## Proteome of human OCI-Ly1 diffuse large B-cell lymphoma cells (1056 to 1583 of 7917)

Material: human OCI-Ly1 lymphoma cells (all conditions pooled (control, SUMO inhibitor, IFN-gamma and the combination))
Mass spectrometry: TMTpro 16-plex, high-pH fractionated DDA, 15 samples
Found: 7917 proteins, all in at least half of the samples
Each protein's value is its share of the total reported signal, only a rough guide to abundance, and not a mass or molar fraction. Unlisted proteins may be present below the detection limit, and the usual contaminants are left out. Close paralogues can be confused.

| rank | gene | abundance (ppm) |
| --- | --- | --- |
| 1056 | CRNKL1 | 250 |
| 1057 | CDK12 | 250 |
| 1058 | NCBP1 | 250 |
| 1059 | SH3GL1 | 250 |
| 1060 | SPECC1L | 250 |
| 1061 | TTLL12 | 250 |
| 1062 | TEX10 | 250 |
| 1063 | DNAAF5 | 250 |
| 1064 | PHB2 | 250 |
| 1065 | PSMA6 | 250 |
| 1066 | ROCK2 | 250 |
| 1067 | ATXN10 | 250 |
| 1068 | ZC3H13 | 250 |
| 1069 | THOP1 | 250 |
| 1070 | ECHS1 | 250 |
| 1071 | ARFGEF1 | 250 |
| 1072 | FRYL | 250 |
| 1073 | RNMT | 250 |
| 1074 | USP48 | 250 |
| 1075 | MAT2A | 250 |
| 1076 | CBR1 | 250 |
| 1077 | ADK | 250 |
| 1078 | PDXDC1 | 250 |
| 1079 | STAM2 | 250 |
| 1080 | COG2 | 250 |
| 1081 | EIF2B1 | 250 |
| 1082 | SH3BP1 | 250 |
| 1083 | CCDC93 | 250 |
| 1084 | KIF22 | 240 |
| 1085 | PSMA4 | 240 |
| 1086 | PLXNB2 | 240 |
| 1087 | PDCD10 | 240 |
| 1088 | DBN1 | 240 |
| 1089 | SNX5 | 240 |
| 1090 | SRSF11 | 240 |
| 1091 | FTSJ3 | 240 |
| 1092 | SRSF7 | 240 |
| 1093 | UBAP2 | 240 |
| 1094 | ITGB1 | 240 |
| 1095 | NUP188 | 240 |
| 1096 | UBE2L6 | 240 |
| 1097 | PEBP1 | 240 |
| 1098 | RCSD1 | 240 |
| 1099 | EIF5A/EIF5AL1/EIF5A2 | 240 |
| 1100 | SAMD9L | 240 |
| 1101 | RPL13A | 240 |
| 1102 | CSTF2T | 240 |
| 1103 | PUS7 | 240 |
| 1104 | RHOA/RHOC | 240 |
| 1105 | RPL13 | 240 |
| 1106 | NMT1 | 240 |
| 1107 | MTPN | 240 |
| 1108 | VRK1 | 240 |
| 1109 | HBS1L | 240 |
| 1110 | RPS16 | 240 |
| 1111 | DRG1 | 240 |
| 1112 | MPHOSPH10 | 240 |
| 1113 | DENND4C | 240 |
| 1114 | BAZ2A | 240 |
| 1115 | MYO1C | 240 |
| 1116 | PDLIM1 | 240 |
| 1117 | AKAP8 | 240 |
| 1118 | CLIC4 | 240 |
| 1119 | SYNE1 | 240 |
| 1120 | CPSF6 | 240 |
| 1121 | KIF2C | 240 |
| 1122 | COPS2 | 240 |
| 1123 | POLR3A | 240 |
| 1124 | LAS1L | 240 |
| 1125 | HP1BP3 | 240 |
| 1126 | SNRPD2 | 240 |
| 1127 | DNAJC9 | 240 |
| 1128 | NSDHL | 240 |
| 1129 | PRPS1 | 240 |
| 1130 | APEH | 240 |
| 1131 | IFIH1 | 240 |
| 1132 | AKR1A1 | 240 |
| 1133 | RAB11B | 240 |
| 1134 | RPN2 | 240 |
| 1135 | ATL3 | 240 |
| 1136 | ANK3 | 240 |
| 1137 | SEC16A | 240 |
| 1138 | GOLGA2 | 240 |
| 1139 | CAPRIN1 | 240 |
| 1140 | NUTF2 | 240 |
| 1141 | ZNF217 | 240 |
| 1142 | CEP250 | 240 |
| 1143 | BOP1 | 240 |
| 1144 | PRDX6 | 240 |
| 1145 | RRP1 | 240 |
| 1146 | FAM3C | 240 |
| 1147 | EIF3F | 240 |
| 1148 | MAD1L1 | 240 |
| 1149 | MAP2 | 240 |
| 1150 | CHD2 | 240 |
| 1151 | DBI | 240 |
| 1152 | MRPS22 | 240 |
| 1153 | STK24 | 240 |
| 1154 | RPL11 | 240 |
| 1155 | TM9SF2 | 240 |
| 1156 | CMPK1 | 240 |
| 1157 | NUFIP2 | 240 |
| 1158 | COPS3 | 240 |
| 1159 | SBF1 | 240 |
| 1160 | THUMPD1 | 240 |
| 1161 | NOP14 | 240 |
| 1162 | RBM12B | 230 |
| 1163 | GNA13 | 230 |
| 1164 | SIN3A | 230 |
| 1165 | RBBP7 | 230 |
| 1166 | PABPC4 | 230 |
| 1167 | WDR11 | 230 |
| 1168 | RPL24 | 230 |
| 1169 | STAT3 | 230 |
| 1170 | VAV3 | 230 |
| 1171 | LARP7 | 230 |
| 1172 | NSFL1C | 230 |
| 1173 | SP140 | 230 |
| 1174 | HNRNPA0 | 230 |
| 1175 | THOC1 | 230 |
| 1176 | PUM1 | 230 |
| 1177 | NPLOC4 | 230 |
| 1178 | PATL1 | 230 |
| 1179 | ZC3H15 | 230 |
| 1180 | CS | 230 |
| 1181 | ARAP1 | 230 |
| 1182 | NANS | 230 |
| 1183 | P4HA1 | 230 |
| 1184 | AP2M1 | 230 |
| 1185 | IPO11 | 230 |
| 1186 | TSR1 | 230 |
| 1187 | CEP170 | 230 |
| 1188 | NOL11 | 230 |
| 1189 | SYNRG | 230 |
| 1190 | CDK5RAP2 | 230 |
| 1191 | ARMC6 | 230 |
| 1192 | PARP4 | 230 |
| 1193 | DCTN2 | 230 |
| 1194 | NAP1L4 | 230 |
| 1195 | ZMYND8 | 230 |
| 1196 | GRSF1 | 230 |
| 1197 | MFN1 | 230 |
| 1198 | KPNA4 | 230 |
| 1199 | NOL8 | 230 |
| 1200 | ZMYM3 | 230 |
| 1201 | RALY | 230 |
| 1202 | MGA | 230 |
| 1203 | NOC2L | 230 |
| 1204 | PTGES3 | 230 |
| 1205 | EP300 | 230 |
| 1206 | FXR1 | 230 |
| 1207 | PPP1R10 | 230 |
| 1208 | SNRPB/SNRPN | 230 |
| 1209 | YWHAH | 230 |
| 1210 | CHMP4A | 230 |
| 1211 | PPP2CA | 230 |
| 1212 | NHERF1 | 230 |
| 1213 | ZC3H11A | 230 |
| 1214 | GBP4 | 230 |
| 1215 | FBP1 | 230 |
| 1216 | RAE1 | 230 |
| 1217 | TUBGCP2 | 230 |
| 1218 | CSTF3 | 230 |
| 1219 | DTYMK | 230 |
| 1220 | PACS1 | 230 |
| 1221 | PPP5C | 230 |
| 1222 | H3C15/H3-4/H3C1/… | 230 |
| 1223 | NEDD8-MDP1 | 230 |
| 1224 | PPME1 | 230 |
| 1225 | TXNRD1 | 230 |
| 1226 | ACO1 | 230 |
| 1227 | ERC1 | 230 |
| 1228 | TBL3 | 220 |
| 1229 | RAB1B/RAB1C | 220 |
| 1230 | AP2B1 | 220 |
| 1231 | GDI1 | 220 |
| 1232 | LMAN1 | 220 |
| 1233 | TKFC | 220 |
| 1234 | RRP1B | 220 |
| 1235 | TIMELESS | 220 |
| 1236 | TUT7 | 220 |
| 1237 | CLINT1 | 220 |
| 1238 | PUM3 | 220 |
| 1239 | EIF2B3 | 220 |
| 1240 | XPO4 | 220 |
| 1241 | CAT | 220 |
| 1242 | A0A1W2PRB8 | 220 |
| 1243 | NOL6 | 220 |
| 1244 | RDX | 220 |
| 1245 | ELOB | 220 |
| 1246 | CHL1 | 220 |
| 1247 | TOPBP1 | 220 |
| 1248 | KANK1 | 220 |
| 1249 | ARID1B | 220 |
| 1250 | DDX54 | 220 |
| 1251 | RPL23A | 220 |
| 1252 | TBC1D1 | 220 |
| 1253 | SARS1 | 220 |
| 1254 | KDM1A | 220 |
| 1255 | NUB1 | 220 |
| 1256 | VAC14 | 220 |
| 1257 | SEC24C | 220 |
| 1258 | CELF1 | 220 |
| 1259 | GTF3C4 | 220 |
| 1260 | UBE2I | 220 |
| 1261 | KIF14 | 220 |
| 1262 | UBQLN4 | 220 |
| 1263 | VPS13A | 220 |
| 1264 | PRPF4 | 220 |
| 1265 | NOMO2/NOMO3 | 220 |
| 1266 | RASAL3 | 220 |
| 1267 | TAP1 | 220 |
| 1268 | FDPS | 220 |
| 1269 | TRMT6 | 220 |
| 1270 | EXOC4 | 220 |
| 1271 | COG3 | 220 |
| 1272 | MLH1 | 220 |
| 1273 | DHX16 | 220 |
| 1274 | NXF1 | 220 |
| 1275 | PHB1 | 220 |
| 1276 | CDK5RAP3 | 220 |
| 1277 | ATP6V1A | 220 |
| 1278 | ATP2B1 | 220 |
| 1279 | TOMM34 | 220 |
| 1280 | ESYT1 | 220 |
| 1281 | CRKL | 220 |
| 1282 | STT3A | 220 |
| 1283 | MYL6 | 220 |
| 1284 | HMOX2 | 220 |
| 1285 | ADSL | 220 |
| 1286 | ARHGAP24 | 220 |
| 1287 | CARMIL2 | 220 |
| 1288 | BRIX1 | 220 |
| 1289 | RPS10 | 220 |
| 1290 | RBM14 | 220 |
| 1291 | DHX38 | 220 |
| 1292 | GNL2 | 220 |
| 1293 | SPAST | 220 |
| 1294 | HNRNPDL | 220 |
| 1295 | GLMN | 220 |
| 1296 | BZW1 | 220 |
| 1297 | NCAPG2 | 220 |
| 1298 | IDH3A | 220 |
| 1299 | SRSF3 | 220 |
| 1300 | ARHGEF18 | 220 |
| 1301 | TMEM131L | 220 |
| 1302 | ZFC3H1 | 220 |
| 1303 | DIP2B | 220 |
| 1304 | YME1L1 | 220 |
| 1305 | PSMB2 | 220 |
| 1306 | STAP1 | 220 |
| 1307 | SFXN1 | 220 |
| 1308 | ZMYM4 | 220 |
| 1309 | PKN1 | 220 |
| 1310 | NELFCD | 210 |
| 1311 | HEATR3 | 210 |
| 1312 | CKAP2 | 210 |
| 1313 | SPTBN2 | 210 |
| 1314 | UBE2L3 | 210 |
| 1315 | STXBP2 | 210 |
| 1316 | HGS | 210 |
| 1317 | SNRNP40 | 210 |
| 1318 | ZNF318 | 210 |
| 1319 | ANAPC1 | 210 |
| 1320 | HNRNPA1/HNRNPA1L3 | 210 |
| 1321 | RBM15 | 210 |
| 1322 | ANP32E | 210 |
| 1323 | CD22 | 210 |
| 1324 | CCDC6 | 210 |
| 1325 | ETF1 | 210 |
| 1326 | OGT | 210 |
| 1327 | FYCO1 | 210 |
| 1328 | EIF4A3 | 210 |
| 1329 | ATP5F1C | 210 |
| 1330 | KIF2A | 210 |
| 1331 | PCF11 | 210 |
| 1332 | NLN | 210 |
| 1333 | DHFR | 210 |
| 1334 | SNW1 | 210 |
| 1335 | UBE4B | 210 |
| 1336 | TACC3 | 210 |
| 1337 | TTC27 | 210 |
| 1338 | MRPS5 | 210 |
| 1339 | TBCA | 210 |
| 1340 | HPRT1 | 210 |
| 1341 | PMPCB | 210 |
| 1342 | ZNF326 | 210 |
| 1343 | PMS1 | 210 |
| 1344 | ZPR1 | 210 |
| 1345 | NAPA | 210 |
| 1346 | IMPA1 | 210 |
| 1347 | SERPINB1 | 210 |
| 1348 | SYAP1 | 210 |
| 1349 | PITPNA | 210 |
| 1350 | INTS13 | 210 |
| 1351 | PPIE | 210 |
| 1352 | KDM5A | 210 |
| 1353 | GSTO1 | 210 |
| 1354 | TASOR2 | 210 |
| 1355 | WASHC5 | 210 |
| 1356 | SLC25A11 | 210 |
| 1357 | ATP5PF | 210 |
| 1358 | EIF3H | 210 |
| 1359 | SCYL1 | 210 |
| 1360 | BAG6 | 210 |
| 1361 | RPL17 | 210 |
| 1362 | GPKOW | 210 |
| 1363 | MSH3 | 210 |
| 1364 | UAP1 | 210 |
| 1365 | RPS11 | 210 |
| 1366 | SUGP1 | 210 |
| 1367 | TMEM214 | 210 |
| 1368 | OBI1 | 210 |
| 1369 | MAT2B | 210 |
| 1370 | RBM10 | 210 |
| 1371 | USP16 | 210 |
| 1372 | EHMT1 | 210 |
| 1373 | TTF2 | 210 |
| 1374 | CALCOCO2 | 210 |
| 1375 | CASP8 | 210 |
| 1376 | PDCD5 | 210 |
| 1377 | UBR1 | 210 |
| 1378 | XPO7 | 210 |
| 1379 | GTPBP4 | 210 |
| 1380 | INTS3 | 210 |
| 1381 | UBE4A | 210 |
| 1382 | NUP62 | 210 |
| 1383 | AP1M1 | 210 |
| 1384 | NUP88 | 210 |
| 1385 | MVP | 210 |
| 1386 | DDX10 | 210 |
| 1387 | KHDRBS1 | 210 |
| 1388 | ALOX5 | 210 |
| 1389 | PSMD7 | 210 |
| 1390 | LSG1 | 210 |
| 1391 | MBNL1 | 210 |
| 1392 | SP110 | 210 |
| 1393 | LZIC | 210 |
| 1394 | IKBKG | 210 |
| 1395 | EIF3I | 210 |
| 1396 | KANK2 | 200 |
| 1397 | WDR43 | 200 |
| 1398 | DDX41 | 200 |
| 1399 | SEC13 | 200 |
| 1400 | BPNT1 | 200 |
| 1401 | IWS1 | 200 |
| 1402 | NUDCD1 | 200 |
| 1403 | TXN | 200 |
| 1404 | RB1CC1 | 200 |
| 1405 | COG4 | 200 |
| 1406 | SCAF4 | 200 |
| 1407 | USP28 | 200 |
| 1408 | IDH3B | 200 |
| 1409 | DENND4A | 200 |
| 1410 | SEPTIN7 | 200 |
| 1411 | KPNA1 | 200 |
| 1412 | PREP | 200 |
| 1413 | FAM107B | 200 |
| 1414 | USP39 | 200 |
| 1415 | VPS53 | 200 |
| 1416 | UBE2M | 200 |
| 1417 | HELLS | 200 |
| 1418 | PXK | 200 |
| 1419 | DKC1 | 200 |
| 1420 | CDC27 | 200 |
| 1421 | COPG2 | 200 |
| 1422 | SPAG5 | 200 |
| 1423 | SLMAP | 200 |
| 1424 | CEP192 | 200 |
| 1425 | MRPL46 | 200 |
| 1426 | ZC3H18 | 200 |
| 1427 | EXOC3 | 200 |
| 1428 | USP10 | 200 |
| 1429 | PAPOLA | 200 |
| 1430 | HNRNPUL1 | 200 |
| 1431 | COG1 | 200 |
| 1432 | ATP2C1 | 200 |
| 1433 | PTPN1 | 200 |
| 1434 | PPWD1 | 200 |
| 1435 | ARHGAP35 | 200 |
| 1436 | CWC22 | 200 |
| 1437 | DNTTIP2 | 200 |
| 1438 | XAB2 | 200 |
| 1439 | STXBP3 | 200 |
| 1440 | UTP6 | 200 |
| 1441 | WDR70 | 200 |
| 1442 | PPP2R5D | 200 |
| 1443 | HCLS1 | 200 |
| 1444 | DMXL1 | 200 |
| 1445 | DDX56 | 200 |
| 1446 | HMGN5 | 200 |
| 1447 | RBMX | 200 |
| 1448 | TFIP11 | 200 |
| 1449 | CDV3 | 200 |
| 1450 | SNX1 | 200 |
| 1451 | GALNT7 | 200 |
| 1452 | DLGAP5 | 200 |
| 1453 | GPRIN1 | 200 |
| 1454 | PWP2 | 200 |
| 1455 | LARP4 | 200 |
| 1456 | DYNLL1 | 200 |
| 1457 | ASMTL | 200 |
| 1458 | NKRF | 200 |
| 1459 | BUB3 | 200 |
| 1460 | WAS | 200 |
| 1461 | PMM2 | 200 |
| 1462 | IL16 | 200 |
| 1463 | GNL1 | 200 |
| 1464 | ALYREF | 200 |
| 1465 | PPP2R2A | 200 |
| 1466 | POLE3 | 200 |
| 1467 | PMPCA | 200 |
| 1468 | ATAD5 | 200 |
| 1469 | AGO2 | 200 |
| 1470 | CD2BP2 | 200 |
| 1471 | RUFY3 | 200 |
| 1472 | FUS | 200 |
| 1473 | CBL | 200 |
| 1474 | GNAI2 | 200 |
| 1475 | PGRMC2 | 200 |
| 1476 | AGK | 200 |
| 1477 | RNPEP | 200 |
| 1478 | GGCT | 200 |
| 1479 | TBC1D15 | 200 |
| 1480 | CBX3 | 200 |
| 1481 | RBM17 | 200 |
| 1482 | PSMD9 | 200 |
| 1483 | RSBN1L | 200 |
| 1484 | AGPS | 200 |
| 1485 | GRK2 | 200 |
| 1486 | TP53BP1 | 200 |
| 1487 | RFTN1 | 200 |
| 1488 | EIF4H | 200 |
| 1489 | SLC12A2 | 200 |
| 1490 | GPATCH8 | 200 |
| 1491 | ACBD3 | 200 |
| 1492 | SCAF8 | 190 |
| 1493 | RIC8A | 190 |
| 1494 | NUDT21 | 190 |
| 1495 | STAT2 | 190 |
| 1496 | SDAD1 | 190 |
| 1497 | SF3B6 | 190 |
| 1498 | PITPNB | 190 |
| 1499 | CHCHD3 | 190 |
| 1500 | RPS8 | 190 |
| 1501 | CORO1C | 190 |
| 1502 | MCTS1 | 190 |
| 1503 | TXNDC5 | 190 |
| 1504 | UBA5 | 190 |
| 1505 | NDUFV1 | 190 |
| 1506 | OSBP | 190 |
| 1507 | WDR81 | 190 |
| 1508 | DRG2 | 190 |
| 1509 | RABGAP1 | 190 |
| 1510 | SLC25A12 | 190 |
| 1511 | USP19 | 190 |
| 1512 | TBK1 | 190 |
| 1513 | RPA3 | 190 |
| 1514 | MYG1 | 190 |
| 1515 | LUC7L3 | 190 |
| 1516 | KRR1 | 190 |
| 1517 | CORO1B | 190 |
| 1518 | RABEP2 | 190 |
| 1519 | ARID4B | 190 |
| 1520 | TTK | 190 |
| 1521 | RANBP1 | 190 |
| 1522 | GCLC | 190 |
| 1523 | TRMT1L | 190 |
| 1524 | SMS | 190 |
| 1525 | MIDEAS | 190 |
| 1526 | TAF6 | 190 |
| 1527 | CIRBP | 190 |
| 1528 | GLYR1 | 190 |
| 1529 | RPL19 | 190 |
| 1530 | TUBGCP3 | 190 |
| 1531 | RPL15 | 190 |
| 1532 | EZH2 | 190 |
| 1533 | TAF4 | 190 |
| 1534 | DOCK11 | 190 |
| 1535 | SCYL2 | 190 |
| 1536 | ANKRD17 | 190 |
| 1537 | LYN | 190 |
| 1538 | MCM3AP | 190 |
| 1539 | PIK3C2A | 190 |
| 1540 | STAT6 | 190 |
| 1541 | GGA2 | 190 |
| 1542 | PDHX | 190 |
| 1543 | CIAPIN1 | 190 |
| 1544 | TRIM33 | 190 |
| 1545 | GNL3L | 190 |
| 1546 | PRPSAP2 | 190 |
| 1547 | DCAF1 | 190 |
| 1548 | SEC24A | 190 |
| 1549 | SOD1 | 190 |
| 1550 | ABCF3 | 190 |
| 1551 | TPM2 | 190 |
| 1552 | MCMBP | 190 |
| 1553 | RABGAP1L | 190 |
| 1554 | MRPL1 | 190 |
| 1555 | SNRPA | 190 |
| 1556 | SRBD1 | 190 |
| 1557 | PEX1 | 190 |
| 1558 | UTP14A | 190 |
| 1559 | FANCD2 | 190 |
| 1560 | QSOX2 | 190 |
| 1561 | USP11 | 190 |
| 1562 | SCAF11 | 190 |
| 1563 | FTO | 190 |
| 1564 | PPIL2 | 190 |
| 1565 | SGO2 | 190 |
| 1566 | REL | 190 |
| 1567 | ELOA | 190 |
| 1568 | NDUFA9 | 190 |
| 1569 | ASH2L | 190 |
| 1570 | COX4I1 | 190 |
| 1571 | ITGAL | 190 |
| 1572 | SMG7 | 190 |
| 1573 | ANKRD44 | 190 |
| 1574 | TOMM40 | 190 |
| 1575 | RPL36 | 190 |
| 1576 | PSMA7 | 190 |
| 1577 | MYL6B | 190 |
| 1578 | RAC1 | 190 |
| 1579 | CHAMP1 | 190 |
| 1580 | CRYBG1 | 190 |
| 1581 | SEPTIN1 | 190 |
| 1582 | PPA2 | 190 |
| 1583 | FN1 | 190 |